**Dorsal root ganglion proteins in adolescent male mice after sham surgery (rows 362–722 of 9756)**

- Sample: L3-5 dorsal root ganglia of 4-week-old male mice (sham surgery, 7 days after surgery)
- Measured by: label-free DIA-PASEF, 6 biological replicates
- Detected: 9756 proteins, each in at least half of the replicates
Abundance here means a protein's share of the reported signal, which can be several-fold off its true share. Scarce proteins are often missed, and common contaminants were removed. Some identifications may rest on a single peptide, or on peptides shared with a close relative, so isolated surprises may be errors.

| Gene | Description | Share (ppm) |
| --- | --- | --- |
| Mag | Myelin-associated glycoprotein | 560 |
| Hspe1 | 10 kDa heat shock protein, mitochondrial | 560 |
| Cct8 | T-complex protein 1 subunit theta | 560 |
| Tecr | Very-long-chain enoyl-CoA reductase | 560 |
| Vwa5a | von Willebrand factor A domain-containing protein 5A | 560 |
| Csrp1 | Cysteine and glycine-rich protein 1 | 560 |
| Rhoa/Rhoc | Transforming protein RhoA | 550 |
| Hnrnpf/Hnrnph1/Hnrnph2 | Heterogeneous nuclear ribonucleoprotein F | 550 |
| Rpl34 | Large ribosomal subunit protein eL34 | 550 |
| Ndufa4 | Cytochrome c oxidase subunit NDUFA4 | 550 |
| Serpina1c/Serpina1d/Serpina1e | Alpha-1-antitrypsin 1-3 | 550 |
| Rtn4 | Reticulon-4 | 550 |
| Nap1l1/Nap1l4 | Nucleosome assembly protein 1-like 1 | 550 |
| Myl12b/Myl9 | Myosin regulatory light chain 12B | 550 |
| Skp1 | S-phase kinase-associated protein 1 | 550 |
| Cct5 | T-complex protein 1 subunit epsilon | 550 |
| Hspa12a | Heat shock 70 kDa protein 12A | 540 |
| Rab5c | Ras-related protein Rab-5C | 540 |
| Myh11/Myh9 | Myosin-11 | 540 |
| Ddx17/Ddx5 | Probable ATP-dependent RNA helicase DDX17 | 540 |
| Rpl29 | Large ribosomal subunit protein eL29 | 540 |
| Eif1a/Eif1ax | Eukaryotic translation initiation factor 1A | 540 |
| Rps21 | Small ribosomal subunit protein eS21 | 530 |
| Prdx5 | Peroxiredoxin-5, mitochondrial | 530 |
| Atp1a2 | Sodium/potassium-transporting ATPase subunit alpha-2 | 530 |
| Rpn2 | Dolichyl-diphosphooligosaccharide--protein glycosyltransferase subunit 2 | 530 |
| Rpl35a | Large ribosomal subunit protein eL33 | 530 |
| Ndufs1 | NADH-ubiquinone oxidoreductase 75 kDa subunit, mitochondrial | 530 |
| Cct3 | T-complex protein 1 subunit gamma | 530 |
| Ctsl | Procathepsin L | 530 |
| Ahsg | Alpha-2-HS-glycoprotein | 530 |
| Hspa9 | Stress-70 protein, mitochondrial | 530 |
| Pdia4 | Protein disulfide-isomerase A4 | 530 |
| H2az1/H2az2 | Histone H2A.Z | 530 |
| Fkbp3 | Peptidyl-prolyl cis-trans isomerase FKBP3 | 520 |
| Tln1 | Talin-1 | 520 |
| Phb2 | Prohibitin-2 | 520 |
| Tmed2 | Transmembrane emp24 domain-containing protein 2 | 520 |
| Fgg | Fibrinogen gamma chain | 520 |
| Cct2 | T-complex protein 1 subunit beta | 510 |
| Cdc42 | Cell division control protein 42 homolog | 510 |
| Fga | Fibrinogen alpha chain | 510 |
| Acaa2 | 3-ketoacyl-CoA thiolase, mitochondrial | 510 |
| Col15a1 | Collagen alpha-1(XV) chain | 510 |
| Acly | ATP-citrate synthase | 510 |
| Ckm | Creatine kinase M-type | 510 |
| Vcl | Vinculin | 500 |
| Col28a1 | Collagen alpha-1(XXVIII) chain | 500 |
| Idh1 | Isocitrate dehydrogenase [NADP] cytoplasmic | 500 |
| Vcpip1 | Deubiquitinating protein VCPIP1 | 500 |
| Akr1b1 | Aldo-keto reductase family 1 member B1 | 500 |
| Myh9 | Myosin-9 | 500 |
| Ncl | Nucleolin | 500 |
| Rpn1 | Dolichyl-diphosphooligosaccharide--protein glycosyltransferase subunit 1 | 500 |
| Kif5b | Kinesin-1 heavy chain | 500 |
| Rplp1 | Large ribosomal subunit protein P1 | 500 |
| Slc16a1 | Monocarboxylate transporter 1 | 500 |
| Hmgcs1 | Hydroxymethylglutaryl-CoA synthase, cytoplasmic | 500 |
| Sbspon | Somatomedin-B and thrombospondin type-1 domain-containing protein | 490 |
| Rps15 | Small ribosomal subunit protein uS19 | 490 |
| Ogdh | 2-oxoglutarate dehydrogenase complex component E1 | 490 |
| Pdia6 | Protein disulfide-isomerase A6 | 490 |
| Rpl36a | Large ribosomal subunit protein eL42 | 490 |
| Ptges3 | Prostaglandin E synthase 3 | 480 |
| Cox6c | Cytochrome c oxidase subunit 6C | 480 |
| Vapa/Vapb | Vesicle-associated membrane protein-associated protein A | 480 |
| Apoe | Apolipoprotein E | 480 |
| Ttr | Transthyretin | 480 |
| Caprin1 | Caprin-1 | 480 |
| Anp32a/Anp32b | Acidic leucine-rich nuclear phosphoprotein 32 family member A | 480 |
| Flna | Filamin-A | 480 |
| Dlst | Dihydrolipoyllysine-residue succinyltransferase component of 2-oxoglutarate dehydrogenase complex, mitochondrial | 470 |
| Lamp1 | Lysosome-associated membrane glycoprotein 1 | 470 |
| Ncam1 | Neural cell adhesion molecule 1 | 470 |
| Ndufa13 | NADH dehydrogenase [ubiquinone] 1 alpha subcomplex subunit 13 | 470 |
| Prxl2a | Peroxiredoxin-like 2A | 470 |
| Psmb4 | Proteasome subunit beta type-4 | 470 |
| Psma1 | Proteasome subunit alpha type-1 | 470 |
| Rps29 | Small ribosomal subunit protein uS14 | 470 |
| Pacs1 | Phosphofurin acidic cluster sorting protein 1 | 470 |
| Vapb | Vesicle-associated membrane protein-associated protein B | 470 |
| Cat | Catalase | 470 |
| Cct7 | T-complex protein 1 subunit eta | 470 |
| Sfpq | Splicing factor, proline- and glutamine-rich | 460 |
| Septin11/Septin6/Septin8 | Septin-11 | 460 |
| Atp5mf | ATP synthase F(0) complex subunit f, mitochondrial | 460 |
| Ube2n | Ubiquitin-conjugating enzyme E2 N | 460 |
| Sumo2/Sumo3 | Small ubiquitin-related modifier 2 | 460 |
| Prdx6 | Peroxiredoxin-6 | 460 |
| Ca2 | Carbonic anhydrase 2 | 460 |
| Iars1 | Isoleucine--tRNA ligase, cytoplasmic | 460 |
| Lmnb1 | Lamin-B1 | 460 |
| Hnrnpab | Heterogeneous nuclear ribonucleoprotein A/B | 460 |
| Nid2 | Nidogen-2 | 450 |
| Atp6v0c | V-type proton ATPase 16 kDa proteolipid subunit c | 450 |
| Cad | Multifunctional protein CAD | 450 |
| Rpl13a | Large ribosomal subunit protein uL13 | 450 |
| Macroh2a2 | Core histone macro-H2A.2 | 450 |
| Snrpd2 | Small nuclear ribonucleoprotein Sm D2 | 450 |
| Oat | Ornithine aminotransferase, mitochondrial | 450 |
| Hspa4 | Heat shock 70 kDa protein 4 | 450 |
| Hnrnpm | Heterogeneous nuclear ribonucleoprotein M | 450 |
| Phgdh | D-3-phosphoglycerate dehydrogenase | 450 |
| Gstm1/Gstm2/Gstm4/… | Glutathione S-transferase Mu 1 | 440 |
| Bsg | Basigin | 440 |
| Pfkl/Pfkp | ATP-dependent 6-phosphofructokinase, liver type | 440 |
| Rab10 | Ras-related protein Rab-10 | 440 |
| Dars1 | Aspartate--tRNA ligase, cytoplasmic | 440 |
| Ddost | Dolichyl-diphosphooligosaccharide--protein glycosyltransferase 48 kDa subunit | 440 |
| Nono | Non-POU domain-containing octamer-binding protein | 440 |
| Eif4a2 | Eukaryotic initiation factor 4A-II | 440 |
| Gdi2 | Rab GDP dissociation inhibitor beta | 440 |
| Kpnb1 | Importin subunit beta-1 | 440 |
| Pabpc1 | Polyadenylate-binding protein 1 | 440 |
| Psmb6 | Proteasome subunit beta type-6 | 440 |
| Epb41l3 | Band 4.1-like protein 3 | 440 |
| Hpx | Hemopexin | 440 |
| Apod | Apolipoprotein D | 440 |
| Stmn1/Stmn2 | Stathmin | 440 |
| Rpl35 | Large ribosomal subunit protein uL29 | 440 |
| Tcp1 | T-complex protein 1 subunit alpha | 430 |
| Ckmt1 | Creatine kinase U-type, mitochondrial | 430 |
| Tpm3 | Tropomyosin alpha-3 chain | 430 |
| Rab1b | Ras-related protein Rab-1B | 430 |
| Bcam | Basal cell adhesion molecule | 430 |
| Macf1 |  | 430 |
| Crip2 | Cysteine-rich protein 2 | 430 |
| Tpm1/Tpm2/Tpm3 | Tropomyosin alpha-1 chain | 430 |
| Ndufa12 | NADH dehydrogenase [ubiquinone] 1 alpha subcomplex subunit 12 | 430 |
| Wdr83 | WD repeat domain-containing protein 83 | 430 |
| Col4a1 | Collagen alpha-1(IV) chain | 430 |
| Srrm1 | Serine/arginine repetitive matrix protein 1 | 430 |
| Katnal2 | Katanin p60 ATPase-containing subunit A-like 2 | 420 |
| Myh10/Myh9 | Myosin-10 | 420 |
| Actn4 | Alpha-actinin-4 | 420 |
| Etfb | Electron transfer flavoprotein subunit beta | 420 |
| Eif2s1 | Eukaryotic translation initiation factor 2 subunit 1 | 420 |
| Stxbp1 | Syntaxin-binding protein 1 | 420 |
| Prdx3 | Thioredoxin-dependent peroxide reductase, mitochondrial | 420 |
| Atp6v1a | V-type proton ATPase catalytic subunit A | 420 |
| Aldoc | Fructose-bisphosphate aldolase C | 420 |
| Fdps | Farnesyl pyrophosphate synthase | 420 |
| Slc25a12 | Electrogenic aspartate/glutamate antiporter SLC25A12, mitochondrial | 420 |
| Kars1 | Lysine--tRNA ligase | 420 |
| Maoa | Amine oxidase [flavin-containing] A | 420 |
| Pa2g4 | Proliferation-associated protein 2G4 | 420 |
| Eif3c | Eukaryotic translation initiation factor 3 subunit C | 420 |
| Psma5 | Proteasome subunit alpha type-5 | 410 |
| Arl8a/Arl8b | ADP-ribosylation factor-like protein 8A | 410 |
| Cadm4 | Cell adhesion molecule 4 | 410 |
| Nsf | Vesicle-fusing ATPase | 410 |
| Cap1 | Adenylyl cyclase-associated protein 1 | 410 |
| Basp1 | Brain acid soluble protein 1 | 410 |
| G3bp2 | Ras GTPase-activating protein-binding protein 2 | 410 |
| Purb | Transcriptional regulator protein Pur-beta | 410 |
| Ewsr1 | RNA-binding protein EWS | 400 |
| Rap1gds1 | Rap1 GTPase-GDP dissociation stimulator 1 | 400 |
| Ehd2 | EH domain-containing protein 2 | 400 |
| Sfxn3 | Sideroflexin-3 | 400 |
| Serpina1d | Alpha-1-antitrypsin 1-4 | 400 |
| Dhx9 | ATP-dependent RNA helicase A | 400 |
| Fgb | Fibrinogen beta chain | 400 |
| Tufm | Elongation factor Tu, mitochondrial | 400 |
| Rab7a | Ras-related protein Rab-7a | 400 |
| Sdhb | Succinate dehydrogenase [ubiquinone] iron-sulfur subunit, mitochondrial | 400 |
| Lgmn | Legumain | 400 |
| Hmgcs2 | Hydroxymethylglutaryl-CoA synthase, mitochondrial | 400 |
| Atp6v1e1 | V-type proton ATPase subunit E 1 | 400 |
| Fkbp2 | Peptidyl-prolyl cis-trans isomerase FKBP2 | 400 |
| Pgd | 6-phosphogluconate dehydrogenase, decarboxylating | 400 |
| Lama4 | Laminin subunit alpha-4 | 400 |
| Unc45a | Protein unc-45 homolog A | 400 |
| Atp6v1b1/Atp6v1b2 | V-type proton ATPase subunit B, kidney isoform | 400 |
| Pfkp | ATP-dependent 6-phosphofructokinase, platelet type | 400 |
| Prkcsh | Glucosidase 2 subunit beta | 390 |
| Rars1 | Arginine--tRNA ligase, cytoplasmic | 390 |
| Tmed9 | Transmembrane emp24 domain-containing protein 9 | 390 |
| Ube2v1/Ube2v2 | Ubiquitin-conjugating enzyme E2 variant 1 | 390 |
| Atp5me | ATP synthase F(0) complex subunit e, mitochondrial | 390 |
| Vdac3 | Non-selective voltage-gated ion channel VDAC3 | 390 |
| Vat1 | Synaptic vesicle membrane protein VAT-1 homolog | 390 |
| Lars1 | Leucine--tRNA ligase, cytoplasmic | 390 |
| Ddah2 | Putative hydrolase DDAH2 | 390 |
| Fkbp4 | Peptidyl-prolyl cis-trans isomerase FKBP4 | 390 |
| Esyt1 | Extended synaptotagmin-1 | 390 |
| Itga6 | Integrin alpha-6 | 390 |
| Ndufa10 | NADH dehydrogenase [ubiquinone] 1 alpha subcomplex subunit 10, mitochondrial | 390 |
| Capns1 | Calpain small subunit 1 | 390 |
| Sec22b | Vesicle-trafficking protein SEC22b | 390 |
| Fth1 | Ferritin heavy chain | 390 |
| Fmr1/Fxr1/Fxr2 | Fragile X messenger ribonucleoprotein 1 | 390 |
| Cpne6 | Copine-6 | 390 |
| Adk | Adenosine kinase | 390 |
| Entpd2 | Ectonucleoside triphosphate diphosphohydrolase 2 | 380 |
| Syncrip | Heterogeneous nuclear ribonucleoprotein Q | 380 |
| Sdha | Succinate dehydrogenase [ubiquinone] flavoprotein subunit, mitochondrial | 380 |
| Cox5a | Cytochrome c oxidase subunit 5A, mitochondrial | 380 |
| Fabp4/Pmp2 | Fatty acid-binding protein, adipocyte | 380 |
| Ptbp1 | Polypyrimidine tract-binding protein 1 | 380 |
| Rpl15 | Large ribosomal subunit protein eL15 | 380 |
| Cisd1 | CDGSH iron-sulfur domain-containing protein 1 | 370 |
| Kiaa0513 | Uncharacterized protein KIAA0513 | 370 |
| Ddah1 | N(G),N(G)-dimethylarginine dimethylaminohydrolase 1 | 370 |
| Rab2a | Ras-related protein Rab-2A | 370 |
| Cyb5b | Cytochrome b5 type B | 370 |
| Rab14 | Ras-related protein Rab-14 | 370 |
| Ybx1 | Y-box-binding protein 1 | 370 |
| Esd | S-formylglutathione hydrolase | 370 |
| Uqcrfs1 | Cytochrome b-c1 complex subunit Rieske, mitochondrial | 370 |
| Fh | Fumarate hydratase, mitochondrial | 370 |
| Gna11/Gna14/Gnaq | Guanine nucleotide-binding protein subunit alpha-11 | 370 |
| Gnaq | Guanine nucleotide-binding protein G(q) subunit alpha | 370 |
| Dync1i2 | Cytoplasmic dynein 1 intermediate chain 2 | 370 |
| Hsd17b11 | Estradiol 17-beta-dehydrogenase 11 | 370 |
| Sh3bgrl3 | SH3 domain-binding glutamic acid-rich-like protein 3 | 370 |
| Sucla2 | Succinate--CoA ligase [ADP-forming] subunit beta, mitochondrial | 370 |
| Rtcb | RNA-splicing ligase RtcB homolog | 360 |
| Plp1 | Myelin proteolipid protein | 360 |
| Ap2a1/Ap2a2 | AP-2 complex subunit alpha-1 | 360 |
| Ilk | Scaffold protein ILK | 360 |
| Hbb-y | Hemoglobin subunit epsilon-Y2 | 360 |
| Bcap31 | B-cell receptor-associated protein 31 | 360 |
| Map1a | Microtubule-associated protein 1A | 360 |
| Hnrnph2 | Heterogeneous nuclear ribonucleoprotein H2 | 360 |
| Col12a1 | Collagen alpha-1(XII) chain | 360 |
| Hadh | Hydroxyacyl-coenzyme A dehydrogenase, mitochondrial | 360 |
| Ribc2 | RIB43A-like with coiled-coils protein 2 | 360 |
| Septin9 | Septin-9 | 360 |
| Psma7 | Proteasome subunit alpha type-7 | 360 |
| Ahcyl1/Ahcyl2 | S-adenosylhomocysteine hydrolase-like protein 1 | 360 |
| Ndufv1 | NADH dehydrogenase [ubiquinone] flavoprotein 1, mitochondrial | 360 |
| Kif5a/Kif5b/Kif5c | Kinesin heavy chain isoform 5A | 360 |
| Sars1 | Serine--tRNA ligase, cytoplasmic | 360 |
| Arf4 | ADP-ribosylation factor 4 | 360 |
| Tagln2 | Transgelin-2 | 360 |
| Itgb4 | Integrin beta-4 | 360 |
| Dstn | Destrin | 350 |
| Snd1 | Staphylococcal nuclease domain-containing protein 1 | 350 |
| Pfkm | ATP-dependent 6-phosphofructokinase, muscle type | 350 |
| Calu | Calumenin | 350 |
| Ddt | D-dopachrome decarboxylase | 350 |
| Tomm34 | Mitochondrial import receptor subunit TOM34 | 350 |
| Hyou1 | Hypoxia up-regulated protein 1 | 350 |
| Endod1 | Endonuclease domain-containing 1 protein | 350 |
| Rpl36 | Large ribosomal subunit protein eL36 | 350 |
| Hsd17b12 | Very-long-chain 3-oxoacyl-CoA reductase | 350 |
| Cfl2 | Cofilin-2 | 350 |
| Dnm1l | Dynamin-1-like protein | 350 |
| Psmb1 | Proteasome subunit beta type-1 | 350 |
| Mars1 | Methionine--tRNA ligase, cytoplasmic | 350 |
| Gnb2 | Guanine nucleotide-binding protein G(I)/G(S)/G(T) subunit beta-2 | 350 |
| Usp5 | Ubiquitin carboxyl-terminal hydrolase 5 | 350 |
| Tardbp | TAR DNA-binding protein 43 | 350 |
| Suclg1 | Succinate--CoA ligase [ADP/GDP-forming] subunit alpha, mitochondrial | 350 |
| Camk2d | Calcium/calmodulin-dependent protein kinase type II subunit delta | 350 |
| Znf423 | Zinc finger protein 423 | 350 |
| Acaa1a/Acaa1b | 3-ketoacyl-CoA thiolase A, peroxisomal | 340 |
| Ndufa9 | NADH dehydrogenase [ubiquinone] 1 alpha subcomplex subunit 9, mitochondrial | 340 |
| Srsf3 | Serine/arginine-rich splicing factor 3 | 340 |
| Mug1 | Murinoglobulin-1 | 340 |
| Decr1 | 2,4-dienoyl-CoA reductase [(3E)-enoyl-CoA-producing], mitochondrial | 340 |
| Cltb | Clathrin light chain B | 340 |
| Pafah1b2 | Platelet-activating factor acetylhydrolase IB subunit alpha2 | 340 |
| Eif3a | Eukaryotic translation initiation factor 3 subunit A | 340 |
| Atp4a | Potassium-transporting ATPase alpha chain 1 | 340 |
| Pgm1 | Phosphoglucomutase-1 | 340 |
| Dhrs1 | Dehydrogenase/reductase SDR family member 1 | 340 |
| Dag1 | Dystroglycan 1 | 340 |
| Rps27l | Small ribosomal subunit protein eS27-like | 340 |
| Ap2m1 | AP-2 complex subunit mu | 340 |
| Pcbp3 | Poly(rC)-binding protein 3 | 330 |
| Yars1 | Tyrosine--tRNA ligase, cytoplasmic | 330 |
| Srsf2 | Serine/arginine-rich splicing factor 2 | 330 |
| Ppp3ca/Ppp3cb/Ppp3cc | Protein phosphatase 3 catalytic subunit alpha | 330 |
| Rpl38 | Large ribosomal subunit protein eL38 | 330 |
| Pgrmc1 | Membrane-associated progesterone receptor component 1 | 330 |
| Cyb5a | Cytochrome b5 | 330 |
| Uso1 | General vesicular transport factor p115 | 330 |
| Ecpas | Proteasome adapter and scaffold protein ECM29 | 330 |
| Dync1li1 | Cytoplasmic dynein 1 light intermediate chain 1 | 330 |
| Sptb/Sptbn1 | Spectrin beta chain, erythrocytic | 330 |
| Psmd11 | 26S proteasome non-ATPase regulatory subunit 11 | 330 |
| Ddx39b | Spliceosome RNA helicase Ddx39b | 330 |
| Ndufs8 | NADH dehydrogenase [ubiquinone] iron-sulfur protein 8, mitochondrial | 330 |
| Sri | Sorcin | 330 |
| Wdr1 | WD repeat-containing protein 1 | 330 |
| Cox5b | Cytochrome c oxidase subunit 5B, mitochondrial | 320 |
| Hsd17b10 | 3-hydroxyacyl-CoA dehydrogenase type-2 | 320 |
| Pds5a | Sister chromatid cohesion protein PDS5 homolog A | 320 |
| Ssb | Lupus La protein homolog | 320 |
| Erp29 | Endoplasmic reticulum resident protein 29 | 320 |
| Pafah1b1 | Platelet-activating factor acetylhydrolase IB subunit beta | 320 |
| Psmc3 | 26S proteasome regulatory subunit 6A | 320 |
| Abhd12 | Lysophosphatidylserine lipase ABHD12 | 320 |
| Ube2o | (E3-independent) E2 ubiquitin-conjugating enzyme UBE2O | 320 |
| Aimp1 | Aminoacyl tRNA synthase complex-interacting multifunctional protein 1 | 320 |
| Ndufs2 | NADH dehydrogenase [ubiquinone] iron-sulfur protein 2, mitochondrial | 320 |
| Thumpd3 | tRNA (guanine(6)-N(2))-methyltransferase THUMP3 | 320 |
| Atp2a1/Atp2a2 | Sarcoplasmic/endoplasmic reticulum calcium ATPase 1 | 320 |
| Rps17 | Small ribosomal subunit protein eS17 | 320 |
| Add1 | Alpha-adducin | 320 |
| Camk2g | Calcium/calmodulin-dependent protein kinase type II subunit gamma | 320 |
| Aldh18a1 | Delta-1-pyrroline-5-carboxylate synthase | 320 |
| Csk | Tyrosine-protein kinase CSK | 320 |
| Mapt | Microtubule-associated protein tau | 320 |
| Dpysl5 | Dihydropyrimidinase-related protein 5 | 320 |
| Capn2 | Calpain-2 catalytic subunit | 320 |
| Gjc3 | Gap junction gamma-3 protein | 320 |
| Gnao1 | Guanine nucleotide-binding protein G(o) subunit alpha | 310 |
| Mlec | Malectin | 310 |
| Ganab | Neutral alpha-glucosidase AB | 310 |
| Slc25a11 | Mitochondrial 2-oxoglutarate/malate carrier protein | 310 |
| Ehd1/Ehd3 | EH domain-containing protein 1 | 310 |
| Fkbp1a | Peptidyl-prolyl cis-trans isomerase FKBP1A | 310 |
| NARS1 |  | 310 |
| Copb2 | Coatomer subunit beta' | 310 |
| Hacd3 | Very-long-chain (3R)-3-hydroxyacyl-CoA dehydratase 3 | 310 |
| Map6 | Microtubule-associated protein 6 | 310 |
| Xab2 | Pre-mRNA-splicing factor SYF1 | 310 |
| Dctn2 | Dynactin subunit 2 | 310 |
| Gart | Trifunctional purine biosynthetic protein adenosine-3 | 310 |
| Epb41/Epb41l3 | Protein 4.1 | 310 |
| Cyc1 | Cytochrome c1, heme protein, mitochondrial | 310 |
| Actr3 | Actin-related protein 3 | 310 |
| Ap1b1/Ap2b1 | AP-1 complex subunit beta-1 | 310 |
| Pck2 | Phosphoenolpyruvate carboxykinase [GTP], mitochondrial | 310 |
| Samm50 | Sorting and assembly machinery component 50 homolog | 310 |
| Rtn1 | Reticulon-1 | 310 |
| Tmx3 | Protein disulfide-isomerase TMX3 | 310 |
| Arpc4 | Actin-related protein 2/3 complex subunit 4 | 310 |
| Them6 | Protein THEM6 | 310 |
| Ca3 | Carbonic anhydrase 3 | 310 |
| Rpl19 | Large ribosomal subunit protein eL19 | 310 |
| Eif3l | Eukaryotic translation initiation factor 3 subunit L | 310 |
| Ndufs7 | NADH dehydrogenase [ubiquinone] iron-sulfur protein 7, mitochondrial | 310 |
| Ddx5 | Probable ATP-dependent RNA helicase DDX5 | 310 |
| Hdlbp | Vigilin | 310 |
| Psmb8 | Proteasome subunit beta type-8 | 310 |
| Nipsnap2 | Protein NipSnap homolog 2 | 300 |
| Col14a1 | Collagen alpha-1(XIV) chain | 300 |
| Actr2 | Actin-related protein 2 | 300 |
| Ndufb10 | NADH dehydrogenase [ubiquinone] 1 beta subcomplex subunit 10 | 300 |
| Rala | Ras-related protein Ral-A | 300 |
| Ckap4 | Cytoskeleton-associated protein 4 | 300 |
| Ahsa1 | Activator of 90 kDa heat shock protein ATPase homolog 1 | 300 |
| Fbln5 | Fibulin-5 | 300 |
| Plcb1 | 1-phosphatidylinositol 4,5-bisphosphate phosphodiesterase beta-1 | 300 |
| Farsb | Phenylalanine--tRNA ligase beta subunit | 300 |
| Eloc | Elongin-C | 300 |
| Mcpt4 | Mast cell protease 4 | 300 |
| Atp2b1/Atp2b4 | Plasma membrane calcium-transporting ATPase 1 | 300 |
| Clic1 | Chloride intracellular channel protein 1 | 300 |
| Cotl1 | Coactosin-like protein | 300 |
| Psma6 | Proteasome subunit alpha type-6 | 300 |
| Uqcr10 | Cytochrome b-c1 complex subunit 9 | 300 |
| Itgb1 | Integrin beta-1 | 300 |
| H2ac20/Hist2h2aa1 | Histone H2A type 2-C | 300 |
| Gstp1/Gstp2 | Glutathione S-transferase P 1 | 300 |
| Kif21a | Kinesin-like protein KIF21A | 300 |
| Cand1 | Cullin-associated NEDD8-dissociated protein 1 | 300 |
| Cdipt | CDP-diacylglycerol--inositol 3-phosphatidyltransferase | 300 |